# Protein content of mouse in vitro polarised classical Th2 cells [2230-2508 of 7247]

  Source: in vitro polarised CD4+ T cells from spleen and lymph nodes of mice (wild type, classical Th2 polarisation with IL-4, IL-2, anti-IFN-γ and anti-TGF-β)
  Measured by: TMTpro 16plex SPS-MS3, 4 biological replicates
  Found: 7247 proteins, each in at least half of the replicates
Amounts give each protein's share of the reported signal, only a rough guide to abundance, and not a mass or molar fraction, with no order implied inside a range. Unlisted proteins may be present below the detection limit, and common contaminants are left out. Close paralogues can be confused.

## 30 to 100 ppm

| gene name | protein |
| --- | --- |
| Aaas | Aladin |
| Acy1 | Aminoacylase-1 |
| Ada | Adenosine deaminase |
| Add3 | Gamma-adducin |
| Adi1 | Acireductone dioxygenase |
| Adpgk | ADP-dependent glucokinase |
| Akap8l | A-kinase anchor protein 8-like |
| Aldh16a1 | Aldehyde dehydrogenase family 16 member A1 |
| Ankrd52 | Serine/threonine-protein phosphatase 6 regulatory ankyrin repeat subunit C |
| Anxa11 | Annexin A11 |
| Ap2s1 | AP-2 complex subunit sigma |
| Apbb1ip | Amyloid beta A4 precursor protein-binding family B member 1-interacting protein |
| Arglu1 | Arginine and glutamate-rich protein 1 |
| Armc6 | Armadillo repeat-containing protein 6 |
| Armcx4 | Armadillo repeat containing, X-linked 4 |
| Arrb1 | Beta-arrestin-1 |
| Ascc1 | Activating signal cointegrator 1 complex subunit 1 |
| Atp2b4 | Plasma membrane calcium-transporting ATPase 4 |
| Atr | Serine/threonine-protein kinase ATR |
| Bag4 | BAG family molecular chaperone regulator 4 |
| Banf1 | Barrier-to-autointegration factor |
| Bicd2 | Protein bicaudal D homolog 2 |
| Birc5 | Baculoviral IAP repeat-containing protein 5 |
| Blm | RecQ-like DNA helicase BLM |
| Bpnt1 | 3'(2'),5'-bisphosphate nucleotidase 1 |
| Brd2 | Bromodomain-containing protein 2 |
| Brk1 | Protein BRICK1 |
| Bub1b | Mitotic checkpoint serine/threonine-protein kinase BUB1 beta |
| Cbl | E3 ubiquitin-protein ligase CBL |
| Cc2d1b | Coiled-coil and C2 domain-containing protein 1B |
| Ccdc6 | Coiled-coil domain-containing protein 6 |
| Cdk6 | Cyclin-dependent kinase 6 |
| Cds2 | Phosphatidate cytidylyltransferase 2 |
| Cdv3 | Protein CDV3 |
| Celf1 | CUGBP Elav-like family member 1 |
| Cep250 | Centrosome-associated protein CEP250 |
| Chm | Rab proteins geranylgeranyltransferase component A 1 |
| Chtf18 | Chromosome transmission fidelity protein 18 homolog |
| Chtop | Chromatin target of PRMT1 protein |
| Ckap4 | Cytoskeleton-associated protein 4 |
| Cmss1 | Protein CMSS1 |
| Cnot11 | CCR4-NOT transcription complex subunit 11 |
| Cnot7 | CCR4-NOT transcription complex subunit 7 |
| Cnp | 2',3'-cyclic-nucleotide 3'-phosphodiesterase |
| Coasy | Bifunctional coenzyme A synthase |
| Cog4 | Conserved oligomeric Golgi complex subunit 4 |
| Crybg1 | Crystallin beta-gamma domain containing 1 |
| Csrp1 | Cysteine and glycine-rich protein 1 |
| Ctbp1 | C-terminal-binding protein 1 |
| Cyb5b | Cytochrome b5 type B |
| Czib | CXXC motif containing zinc binding protein |
| Dbr1 | Lariat debranching enzyme |
| Dhfr | Dihydrofolate reductase |
| Dhrs4 | Dehydrogenase/reductase SDR family member 4 |
| Diaph3 | Protein diaphanous homolog 3 |
| Dicer1 | Endoribonuclease Dicer |
| Dok2 | Docking protein 2 |
| Dst | Dystonin |
| Edc3 | Enhancer of mRNA-decapping protein 3 |
| Ehmt1 | Histone-lysine N-methyltransferase EHMT1 |
| Eif2b5 | Translation initiation factor eIF2B subunit epsilon |
| Elp3 | Elongator complex protein 3 |
| Eml2 | Echinoderm microtubule-associated protein-like 2 |
| Erich1 | Glutamate rich 1 |
| Esd | S-formylglutathione hydrolase |
| Exoc1 | Exocyst complex component 1 |
| Exoc7 | Exocyst complex component 7 |
| Faf2 | FAS-associated factor 2 |
| Fam136a | Protein FAM136A |
| Fancd2 | Fanconi anemia group D2 protein homolog |
| Focad | Focadhesin |
| Fryl | FRY like transcription coactivator |
| Gabarapl2 | Gamma-aminobutyric acid receptor-associated protein-like 2 |
| Gabpa | GA-binding protein alpha chain |
| Galk2 | N-acetylgalactosamine kinase |
| Galnt7 | N-acetylgalactosaminyltransferase 7 |
| Gba1 | Lysosomal acid glucosylceramidase |
| Gbp7 | Guanylate-binding protein 7 |
| Get3 | ATPase GET3 |
| Gfm2 | Ribosome-releasing factor 2, mitochondrial |
| Gins4 | DNA replication complex GINS protein SLD5 |
| Gmds | GDP-mannose 4,6 dehydratase |
| Gmeb1 | Glucocorticoid modulatory element-binding protein 1 |
| Gnb2 | Guanine nucleotide-binding protein G(I)/G(S)/G(T) subunit beta-2 |
| Gnpda1 | Glucosamine-6-phosphate deaminase 1 |
| Gorasp2 | Golgi reassembly-stacking protein 2 |
| Grsf1 | G-rich sequence factor 1 |
| Gtf3c3 | General transcription factor IIIC, polypeptide 3 |
| Gzmc | Granzyme C |
| Hacd3 | Very-long-chain (3R)-3-hydroxyacyl-CoA dehydratase 3 |
| Haus1 | HAUS augmin-like complex subunit 1 |
| Hcfc2 | Host cell factor 2 |
| Heatr6 | HEAT repeat-containing protein 6 |
| Herc1 | HECT-type E3 ubiquitin transferase |
| Herc2 | E3 ubiquitin-protein ligase HERC2 |
| Hirip3 | HIRA-interacting protein 3 |
| Hltf | Helicase-like transcription factor |
| Idh3g | Isocitrate dehydrogenase [NAD] subunit gamma 1, mitochondrial |
| Ino80 | Chromatin-remodeling ATPase INO80 |
| Ints5 | Integrator complex subunit 5 |
| Itpr2 | Inositol 1,4,5-trisphosphate-gated calcium channel ITPR2 |
| Kdm2b | Lysine-specific demethylase 2B |
| Kif3a | Kinesin-like protein KIF3A |
| Klc2 | Kinesin light chain 2 |
| Kmt2a | Histone-lysine N-methyltransferase 2A |
| Kmt2d | Histone-lysine N-methyltransferase 2D |
| Knop1 | Lysine-rich nucleolar protein 1 |
| Lat | Linker for activation of T-cells family member 1 |
| Lemd3 | Inner nuclear membrane protein Man1 |
| Limd2 | LIM domain-containing protein 2 |
| Llph | Protein LLP homolog |
| Lrch3 | DISP complex protein LRCH3 |
| LRWD1 | Leucine-rich repeat and WD repeat-containing protein 1 |
| Lsm14a | Protein LSM14 homolog A |
| Lypla1 | Acyl-protein thioesterase 1 |
| Mad2l1 | Mitotic spindle assembly checkpoint protein MAD2A |
| Mak16 | Protein MAK16 homolog |
| Map2k6 | Dual specificity mitogen-activated protein kinase kinase 6 |
| Mapk14 | Mitogen-activated protein kinase 14 |
| Mapre1 | Microtubule-associated protein RP/EB family member 1 |
| Mapre2 | Microtubule-associated protein RP/EB family member 2 |
| Marcksl1 | MARCKS-related protein |
| Mark2 | Serine/threonine-protein kinase MARK2 |
| Mau2 | MAU2 chromatid cohesion factor homolog |
| Mcrip1 | Mapk-regulated corepressor-interacting protein 1 |
| Mdp1 | Magnesium-dependent phosphatase 1 |
| Med29 | Mediator of RNA polymerase II transcription subunit 29 |
| Mesd | LRP chaperone MESD |
| Metap1 | Methionine aminopeptidase 1 |
| Mettl2 | tRNA N(3)-cytidine methyltransferase METTL2 |
| Mettl3 | N(6)-adenosine-methyltransferase catalytic subunit METTL3 |
| Mkln1 | Muskelin |
| Mlh1 | DNA mismatch repair protein Mlh1 |
| Mphosph8 | M-phase phosphoprotein 8 |
| Mrpl10 | Large ribosomal subunit protein uL10m |
| Mrpl11 | Large ribosomal subunit protein uL11m |
| Mrpl47 | Large ribosomal subunit protein uL29m |
| Mrps15 | Small ribosomal subunit protein uS15m |
| Mrps2 | Small ribosomal subunit protein uS2m |
| Mrps7 | Small ribosomal subunit protein uS7m |
| Msi2 | RNA-binding protein Musashi homolog 2 |
| Mtx1 | Metaxin-1 |
| Myd88 | Myeloid differentiation primary response protein MyD88 |
| Myo5a | Unconventional myosin-Va |
| Nbn | Nibrin |
| Nckap1 | Nck-associated protein 1 |
| Ncoa5 | Nuclear receptor coactivator 5 |
| Ndufaf2 | NADH dehydrogenase [ubiquinone] 1 alpha subcomplex assembly factor 2 |
| Ndufb5 | NADH dehydrogenase [ubiquinone] 1 beta subcomplex subunit 5, mitochondrial |
| Ndufs6 | NADH dehydrogenase [ubiquinone] iron-sulfur protein 6, mitochondrial |
| Nek9 | Serine/threonine-protein kinase Nek9 |
| Nelfa | Negative elongation factor A |
| Niban1 | Protein Niban 1 |
| Nit2 | Omega-amidase NIT2 |
| Nle1 | Notchless protein homolog 1 |
| Nnt | NAD(P) transhydrogenase, mitochondrial |
| Nop10 | H/ACA ribonucleoprotein complex subunit 3 |
| Notch1 | Neurogenic locus notch homolog protein 1 |
| Nsdhl | Sterol-4-alpha-carboxylate 3-dehydrogenase, decarboxylating |
| Nsrp1 | Nuclear speckle splicing regulatory protein 1 |
| Nudcd1 | NudC domain-containing protein 1 |
| Nufip2 | FMR1-interacting protein NUFIP2 |
| Papss1 | Bifunctional 3'-phosphoadenosine 5'-phosphosulfate synthase 1 |
| Parg | Poly(ADP-ribose) glycohydrolase |
| Pdhx | Pyruvate dehydrogenase protein X component, mitochondrial |
| Pef1 | Peflin |
| Pgls | 6-phosphogluconolactonase |
| Pgrmc2 | Membrane-associated progesterone receptor component 2 |
| Phf6 | PHD finger protein 6 |
| Phrf1 | PHD and RING finger domain-containing protein 1 |
| Pik3cg | Phosphatidylinositol 4,5-bisphosphate 3-kinase catalytic subunit gamma isoform |
| Pik3r1 | Phosphatidylinositol 3-kinase regulatory subunit alpha |
| Pitpnb | Phosphatidylinositol transfer protein beta isoform |
| Plgrkt | Plasminogen receptor (KT) |
| Pno1 | RNA-binding protein PNO1 |
| Pofut2 | GDP-fucose protein O-fucosyltransferase 2 |
| Polr1e | DNA-directed RNA polymerase I subunit RPA49 |
| Polr2g | DNA-directed RNA polymerase II subunit RPB7 |
| Ppan | Suppressor of SWI4 1 homolog |
| Ppih | Peptidyl-prolyl cis-trans isomerase H |
| Ppp1r8 | Nuclear inhibitor of protein phosphatase 1 |
| Ppp3cb | Serine/threonine-protein phosphatase 2B catalytic subunit beta isoform |
| Ppp4c | Serine/threonine-protein phosphatase 4 catalytic subunit |
| Ppwd1 | Peptidylprolyl isomerase domain and WD repeat-containing protein 1 |
| Prex1 | Phosphatidylinositol 3,4,5-trisphosphate-dependent Rac exchanger 1 protein |
| Prkar2a | cAMP-dependent protein kinase type II-alpha regulatory subunit |
| Prkch | Protein kinase C eta type |
| Prmt7 | Protein arginine N-methyltransferase 7 |
| Prpf38a | Pre-mRNA-splicing factor 38A |
| Psmb2 | Proteasome subunit beta type-2 |
| Psmg3 | Proteasome assembly chaperone 3 |
| Pspc1 | Paraspeckle component 1 |
| Ptgr3 | Prostaglandin reductase-3 |
| Q8C5K5 | Uncharacterized protein CXorf38 homolog |
| QNG1 | Queuosine 5'-phosphate N-glycosylase/hydrolase |
| Rab10 | Ras-related protein Rab-10 |
| Ranbp1 | Ran-specific GTPase-activating protein |
| Ranbp9 | Ran-binding protein 9 |
| Rasa2 | Ras GTPase-activating protein 2 |
| Rbbp5 | Retinoblastoma-binding protein 5 |
| Rbm12b1/Rbm12b2 | RNA-binding protein 12B-A |
| Rbm17 | Splicing factor 45 |
| Rbm5 | RNA-binding protein 5 |
| Rfc4 | Replication factor C subunit 4 |
| Rictor | Rapamycin-insensitive companion of mTOR |
| Rigi | Antiviral innate immune response receptor RIG-I |
| Riok3 | Serine/threonine-protein kinase RIO3 |
| Rmnd5a | E3 ubiquitin-protein ligase RMND5A |
| Rnf2 | E3 ubiquitin-protein ligase RING2 |
| Rpap1 | RNA polymerase II-associated protein 1 |
| Rpe | Ribulose-phosphate 3-epimerase |
| Rps17 | Small ribosomal subunit protein eS17 |
| Rragc | Ras-related GTP-binding protein C |
| Rrp7a | Ribosomal RNA-processing protein 7 homolog A |
| Rsbn1 | Lysine-specific demethylase 9 |
| Samm50 | Sorting and assembly machinery component 50 homolog |
| Sass6 | Spindle assembly abnormal protein 6 homolog |
| Sbds | Ribosome maturation protein SBDS |
| Scly | Selenocysteine lyase |
| Sec61a1/Sec61a2 | Protein transport protein Sec61 subunit alpha isoform 1 |
| Sh2d2a | SH2 domain-containing protein 2A |
| Slc66a3 | Solute carrier family 66 member 3 |
| Slmap | Sarcolemmal membrane-associated protein |
| Smpd4 | Sphingomyelin phosphodiesterase 4 |
| Sms | Spermine synthase |
| Snap23 | Synaptosomal-associated protein 23 |
| Snap29 | Synaptosomal-associated protein 29 |
| Snap47 | Synaptosomal-associated protein 47 |
| Snx18 | Sorting nexin-18 |
| Soat1 | Sterol O-acyltransferase 1 |
| Sp140 | Sp140 nuclear body protein |
| Sptlc1 | Serine palmitoyltransferase 1 |
| Srsf4 | Serine/arginine-rich splicing factor 4 |
| Suclg1 | Succinate--CoA ligase [ADP/GDP-forming] subunit alpha, mitochondrial |
| Sugp1 | SURP and G-patch domain-containing protein 1 |
| Tars3 | Threonine--tRNA ligase 2, cytoplasmic |
| Tasor | Protein TASOR |
| Tbcb | Tubulin-folding cofactor B |
| Tbk1 | Serine/threonine-protein kinase TBK1 |
| Tgs1 | Trimethylguanosine synthase |
| Thoc5 | THO complex subunit 5 homolog |
| Thoc7 | THO complex subunit 7 homolog |
| Tiam1 | Rho guanine nucleotide exchange factor TIAM1 |
| Timm8a1 | Mitochondrial import inner membrane translocase subunit Tim8 A |
| Tm9sf2 | Transmembrane 9 superfamily member 2 |
| Tma7 | Translation machinery-associated protein 7 |
| Tmed2 | Transmembrane emp24 domain-containing protein 2 |
| Tmed7 | Transmembrane emp24 domain-containing protein 7 |
| Tmx4 | Thioredoxin-related transmembrane protein 4 |
| Tnip1 | TNFAIP3-interacting protein 1 |
| Toe1 | Target of EGR1 protein 1 |
| Trappc8 | Trafficking protein particle complex 8 |
| Trmu | Mitochondrial tRNA-specific 2-thiouridylase 1 |
| Trpv2 | Transient receptor potential cation channel subfamily V member 2 |
| Uba3 | NEDD8-activating enzyme E1 catalytic subunit |
| Uba5 | Ubiquitin-like modifier-activating enzyme 5 |
| Ubash3a | Ubiquitin-associated and SH3 domain-containing protein A |
| Ube2i | SUMO-conjugating enzyme UBC9 |
| Ubl5 | Ubiquitin-like protein 5 |
| Ubqln4 | Ubiquilin-4 |
| Unc45a | Protein unc-45 homolog A |
| Upf3b | UPF3 regulator of nonsense transcripts homolog B (yeast) |
| Usp36 | Ubiquitin carboxyl-terminal hydrolase 36 |
| Usp48 | Ubiquitin carboxyl-terminal hydrolase 48 |
| Usp8 | Ubiquitin carboxyl-terminal hydrolase 8 |
| Virma | Protein virilizer homolog |
| Vps36 | Vacuolar protein-sorting-associated protein 36 |
| Wdr70 | WD repeat-containing protein 70 |
| Wdr89 | WD repeat-containing protein 89 |
| Wrnip1 | ATPase WRNIP1 |
| Zc3h7b | Zinc finger CCCH type containing 7B |
| Zfp292 | Zinc finger protein 292 |
| Zmym3 | Zinc finger MYM-type protein 3 |
| Znf592 | Zinc finger protein 592 |
| Znf598 | E3 ubiquitin-protein ligase ZNF598 |
| Znfx1 | NFX1-type zinc finger-containing protein 1 |
| Znhit6 | Box C/D snoRNA protein 1 |
| Zwint | Outer kinetochore KNL1 complex subunit ZWINT |
| Zyx | Zyxin |